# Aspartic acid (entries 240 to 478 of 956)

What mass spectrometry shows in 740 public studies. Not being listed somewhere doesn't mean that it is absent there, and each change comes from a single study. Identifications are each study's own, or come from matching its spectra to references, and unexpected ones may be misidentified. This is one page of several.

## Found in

HepG2 cells (Homo sapiens) | 1 study
B-cell ALL cell lines (Homo sapiens) | 1 study
B-cell lymphoma cell lines (Homo sapiens) | 1 study
CML cell lines (Homo sapiens) | 1 study
Ewing sarcoma cell lines (Homo sapiens) | 1 study
T-cell ALL cell lines (Homo sapiens) | 1 study
T-cell lymphoma cell lines (Homo sapiens) | 1 study
bile duct cancer cell lines (Homo sapiens) | 1 study
chondrosarcoma cell lines (Homo sapiens) | 1 study
colorectal cancer cell lines (Homo sapiens) | 1 study
endometrial cancer cell lines (Homo sapiens) | 1 study
esophageal cancer cell lines (Homo sapiens) | 1 study
other leukemia cell lines (Homo sapiens) | 1 study
NSCLC cell lines (Homo sapiens) | 1 study
small cell lung cancer cells (Homo sapiens) | 1 study
Burkitt lymphoma cell lines (Homo sapiens) | 1 study
diffuse large B-cell lymphoma cell lines (Homo sapiens) | 1 study
Hodgkin lymphoma cell lines (Homo sapiens) | 1 study
medulloblastoma cell lines (Homo sapiens) | 1 study
melanoma cell lines (Homo sapiens) | 1 study
mesothelioma cell lines (Homo sapiens) | 1 study
neuroblastoma cell lines (Homo sapiens) | 1 study
osteosarcoma cell lines (Homo sapiens) | 1 study
ovarian cancer cell lines (Homo sapiens) | 1 study
pancreatic cancer cell lines (Homo sapiens) | 1 study
skin fibroblasts (Homo sapiens) | 1 study
foreskin (Homo sapiens) | 1 study
HTR-8/SVneo cells (Homo sapiens) | 1 study
blood serum (Homo sapiens with Plasmodium falciparum) | 1 study
OVCAR-8 cells (Homo sapiens) | 1 study
NCI/ADR-RES cells (Homo sapiens) | 1 study
jejunum lumen (Homo sapiens) | 1 study
8988T cells (Homo sapiens) | 1 study
melanoma xenograft tumor (Homo sapiens with Mus musculus) | 1 study
blood platelets (Homo sapiens) | 1 study
HaCaT cells (Homo sapiens) | 1 study
HK-2 cells (Homo sapiens) | 1 study
786-M1A cells (Homo sapiens) | 1 study
786-M2A cells (Homo sapiens) | 1 study
HOG cells (Homo sapiens) | 1 study
monocyte-derived macrophages (Homo sapiens) | 1 study
monocyte-derived macrophages (Homo sapiens with Leishmania donovani) | 1 study
midbrain organoids (Homo sapiens) | 1 study
intestinal lumen (Homo sapiens) | 1 study
neutrophils (Homo sapiens) | 1 study
thyroid (Homo sapiens) | 1 study
hPSC-derived Schwann cells (Homo sapiens) | 1 study
fallopian tube epithelial cells (Homo sapiens) | 1 study
ovarian cancer cells (Homo sapiens) | 1 study
BIN-67 cells (Homo sapiens) | 1 study
UOK262 cells (Homo sapiens) | 1 study
A375 cells (Homo sapiens) | 1 study
A549 cells (Homo sapiens with Rickettsia parkeri) | 1 study
amniotic fluid (Homo sapiens) | 1 study
inferior temporal gyrus (Homo sapiens) | 1 study
ICC21 cells (Homo sapiens) | 1 study
prostate tumor xenograft (Homo sapiens with Mus musculus) | 1 study
SGBS adipocytes (Homo sapiens) | 1 study
peripheral blood mononuclear cells (Homo sapiens) | 1 study
tumor-associated myeloid cells (Homo sapiens) | 1 study
colorectal cancer cells (Homo sapiens) | 1 study
esophagus (Homo sapiens) | 1 study
rectal tumor (Homo sapiens) | 1 study
KURAMOCHI cells (Homo sapiens) | 1 study
cortical organoids (Homo sapiens) | 1 study
CD8 CAR-T cells (Homo sapiens) | 1 study
primary tumor (Homo sapiens) | 1 study
metastatic tumor (Homo sapiens) | 1 study
tear fluid (Homo sapiens) | 1 study
glioblastoma cells (Homo sapiens) | 1 study
JHOC-5 cells (Homo sapiens) | 1 study
skin-derived cells (Homo sapiens) | 1 study
BT-474 cells (Homo sapiens) | 1 study
CAL-120 cells (Homo sapiens) | 1 study
HCC1806 cells (Homo sapiens) | 1 study
Hs 578T cells (Homo sapiens) | 1 study
SUM159PT cells (Homo sapiens) | 1 study
pulmonary artery smooth muscle cells (Homo sapiens) | 1 study
MDA-MB-453 cells (Homo sapiens) | 1 study
lymphoblastoid cells (Homo sapiens) | 1 study
iPSC-derived cardiomyocytes (Homo sapiens) | 1 study
articular chondrocytes (Homo sapiens) | 1 study
lung tumor (Homo sapiens) | 1 study
T cells (Homo sapiens) | 1 study
MIA PaCa-2 cells (Homo sapiens) | 1 study
iPSC-derived microglia (Homo sapiens) | 1 study
red blood cells (Homo sapiens with Plasmodium falciparum) | 1 study
CAR-T cells (Homo sapiens) | 1 study
monocytes (Homo sapiens) | 1 study
red blood cells (Homo sapiens with Babesia divergens) | 1 study
MCF10A cells (Homo sapiens) | 1 study
natural killer cells (Homo sapiens) | 1 study
IMR-90 cells (Homo sapiens) | 1 study
H1299 cells (Homo sapiens) | 1 study
A-498 cells (Homo sapiens) | 1 study
UMRC-2 cells (Homo sapiens) | 1 study
UMRC-6 cells (Homo sapiens) | 1 study
clear cell renal cell carcinoma (Homo sapiens) | 1 study
kidney (Homo sapiens) | 1 study
right atrium (Homo sapiens) | 1 study
lymphoblastoid cell lines (Homo sapiens) | 1 study
neural progenitor cells (Homo sapiens) | 1 study
iPSC-derived forebrain neurons (Homo sapiens) | 1 study
iPSC-derived forebrain excitatory neurons (Homo sapiens) | 1 study
143B cells (Homo sapiens) | 1 study
143B cells (Homo sapiens with Saccharomyces cerevisiae) | 1 study
NALM-6 cells (Homo sapiens) | 1 study
REH cells (Homo sapiens) | 1 study
SEM cells from CNS (Homo sapiens) | 1 study
glioma stem cells (Homo sapiens) | 1 study
shoot (Hordeum vulgare) | 1 study
plant tissue (Juncus setchuensis) | 1 study
cultured cells (Lacticaseibacillus casei) | 1 study
edible part (Lactuca sativa) | 1 study
seed (Lens culinaris) | 1 study
blood plasma (Macaca mulatta) | 1 study
edible part (Malus domestica) | 1 study
fruit (Malus domestica) | 1 study
silage (Medicago sativa) | 1 study
pupa (Megachile rotundata) | 1 study
several tissues (Melia azedarach) | 1 study
brain (Mesocricetus auratus) | 1 study
juvenile (Metacarcinus magister) | 1 study
blood plasma (Mirounga angustirostris) | 1 study
cultured cells (Mortierella alpina) | 1 study
gut (Mus musculus) | 1 study
mesenteric lymph node (Mus musculus) | 1 study
pancreatic islets (Mus musculus) | 1 study
ileal contents (Mus musculus) | 1 study
duodenum content (Mus musculus) | 1 study
small intestinal content (Mus musculus) | 1 study
brown adipocytes (Mus musculus) | 1 study
adrenal gland (Mus musculus) | 1 study
natural killer cells (Mus musculus) | 1 study
epididymal white adipose tissue (Mus musculus) | 1 study
pre-B cells (Mus musculus) | 1 study
lung fibroblasts (Mus musculus) | 1 study
hindbrain (Mus musculus) | 1 study
YA95 lymphoma cells (Mus musculus) | 1 study
AGY571 cells (Mus musculus) | 1 study
induced pluripotent stem cells (Mus musculus) | 1 study
embryonic stem cells (Mus musculus) | 1 study
feces (Mus musculus with Bacteroides acidifaciens) | 1 study
feces (Mus musculus with Clostridia) | 1 study
feces (Mus musculus with Escherichia coli) | 1 study
NIH-3T3 cells (Mus musculus) | 1 study
glioblastoma neurospheres (Mus musculus) | 1 study
spinal cord (Mus musculus) | 1 study
RAW264.7 cells (Mus musculus with murine norovirus 1) | 1 study
nucleus accumbens (Mus musculus) | 1 study
heart left ventricle (Mus musculus) | 1 study
cecal contents (Mus musculus with Clostridioides difficile) | 1 study
cortical astrocytes (Mus musculus) | 1 study
blood serum (Mus musculus with Pseudomonas aeruginosa) | 1 study
C2C12 myoblasts (Mus musculus) | 1 study
kidney cortex (Mus musculus) | 1 study
anterior cortex (Mus musculus) | 1 study
soft tissue sarcoma (Mus musculus) | 1 study
cecal contents (Mus musculus with Bacteroides thetaiotaomicron with Clostridium sporogenes with Escherichia coli) | 1 study
cecal contents (Mus musculus with Bacteroides thetaiotaomicron with Clostridium sporogenes with Escherichia coli with Clostridioides difficile) | 1 study
cecal contents (Mus musculus with Bacteroides thetaiotaomicron with Collinsella aerofaciens with Eubacterium rectale with Parabacteroides distasonis with Edwardsiella tarda) | 1 study
cecal contents (Mus musculus with Bacteroides thetaiotaomicron with Collinsella aerofaciens with Eubacterium rectale with Parabacteroides distasonis with Edwardsiella tarda with Clostridium sporogenes) | 1 study
cecal contents (Mus musculus with Bacteroides thetaiotaomicron) | 1 study
cecal contents (Mus musculus with Anaerostipes sp.) | 1 study
cecal contents (Mus musculus with Citrobacter portucalensis) | 1 study
feces (Mus musculus with Bacteroides thetaiotaomicron with Collinsella aerofaciens with Eubacterium rectale with Parabacteroides distasonis with Edwardsiella tarda) | 1 study
feces (Mus musculus with Bacteroides thetaiotaomicron with Collinsella aerofaciens with Eubacterium rectale with Parabacteroides distasonis with Edwardsiella tarda with Clostridium sporogenes) | 1 study
feces (Mus musculus with Bacteroides thetaiotaomicron) | 1 study
feces (Mus musculus with Anaerostipes sp.) | 1 study
feces (Mus musculus with Citrobacter portucalensis) | 1 study
urine (Mus musculus with Anaerostipes sp.) | 1 study
urine (Mus musculus with Citrobacter portucalensis) | 1 study
blood serum (Mus musculus with Citrobacter portucalensis) | 1 study
blood serum (Mus musculus with Bacteroides thetaiotaomicron with Collinsella aerofaciens with Eubacterium rectale with Parabacteroides distasonis with Edwardsiella tarda) | 1 study
blood serum (Mus musculus with Anaerostipes sp.) | 1 study
blood plasma (Mus musculus with Plasmodium chabaudi) | 1 study
podocytes (Mus musculus) | 1 study
medulla (Mus musculus) | 1 study
midbrain (Mus musculus) | 1 study
olfactory bulb (Mus musculus) | 1 study
pons (Mus musculus) | 1 study
thalamus (Mus musculus) | 1 study
basal ganglia (Mus musculus) | 1 study
retinal pigment epithelium (Mus musculus) | 1 study
macrophages (Mus musculus) | 1 study
macrophages (Mus musculus with Homo sapiens) | 1 study
stress erythroid progenitors (Mus musculus) | 1 study
duodenum (Mus musculus) | 1 study
skeletal muscle (tibialis anterior) (Mus musculus) | 1 study
skeletal muscle (upper arm) (Mus musculus) | 1 study
4T1 cells (Mus musculus) | 1 study
cecum (Mus musculus with Escherichia coli) | 1 study
hematopoietic stem and progenitor cells (Mus musculus) | 1 study
tumor-infiltrating neutrophils (Mus musculus) | 1 study
AML12 cells (Mus musculus) | 1 study
cecum (Mus musculus with microbial community) | 1 study
intestinal epithelial cells (Mus musculus) | 1 study
Fh1fl/fl cells (Mus musculus) | 1 study
Fh1-/- cells (Mus musculus) | 1 study
kidney epithelial cells (Mus musculus) | 1 study
subcutaneous adipose tissue (Mus musculus) | 1 study
mesenchymal stem cells (Mus musculus) | 1 study
alveolar macrophages (Mus musculus) | 1 study
hypothalamus neurons (Mus musculus) | 1 study
tumor-associated myeloid cells (Mus musculus) | 1 study
blood CD8+ T cells (Mus musculus) | 1 study
spleen and lymph node CD8+ T cells (Mus musculus) | 1 study
eye organoids (Mus musculus) | 1 study
cecal contents (Mus musculus with Eggerthella lenta) | 1 study
large intestine contents (Mus musculus) | 1 study
large intestine contents (Mus musculus with Eggerthella lenta) | 1 study
small intestine contents (Mus musculus with Eggerthella lenta) | 1 study
dorsal vagal complex (Mus musculus) | 1 study
choroid plexus (Mus musculus) | 1 study
peripheral blood mononuclear cells (Mus musculus) | 1 study
spleen macrophages (Mus musculus) | 1 study
liver macrophages (Mus musculus) | 1 study
dorsal root ganglion (Mus musculus) | 1 study
cultured kidney cells (Mus musculus) | 1 study
fetal brain (Mus musculus) | 1 study
fetal heart (Mus musculus) | 1 study
fetal liver (Mus musculus) | 1 study
HY19636 cells (Mus musculus) | 1 study
MEL cells (Mus musculus) | 1 study
erythroid progenitor cells (Mus musculus) | 1 study
blood (Mus musculus) | 1 study
brainstem (Mus musculus) | 1 study
small intestine (Mus musculus) | 1 study
embryonic liver (Mus musculus) | 1 study
embryonic cerebrospinal fluid (Mus musculus) | 1 study
colon mucosa (Mus musculus) | 1 study
extraocular muscle (Mus musculus) | 1 study
CAR-T cells (Mus musculus) | 1 study
CD8 CAR-T cells (Mus musculus) | 1 study
bladder (Mus musculus) | 1 study
pancreas (Mus musculus) | 1 study
thymus (Mus musculus) | 1 study
tongue (Mus musculus) | 1 study
stomach contents (Mus musculus) | 1 study